Cavia porcellus Serine/threonine-protein kinase (PRKD1) [H0V438]

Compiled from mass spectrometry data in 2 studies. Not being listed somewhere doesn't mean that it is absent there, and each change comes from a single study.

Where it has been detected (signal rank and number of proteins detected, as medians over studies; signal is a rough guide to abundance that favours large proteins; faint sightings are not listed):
- retina; no. 2500 of 6600 (1 study)
- sclera; no. 3200 of 6100 (1 study)

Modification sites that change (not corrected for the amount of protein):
- S161 phosphorylation (XP_023418633.1): aortic constriction plus isoproterenol heart failure vs sham control [left ventricle free wall of guinea pig hearts]: 1.3-fold higher (n=4)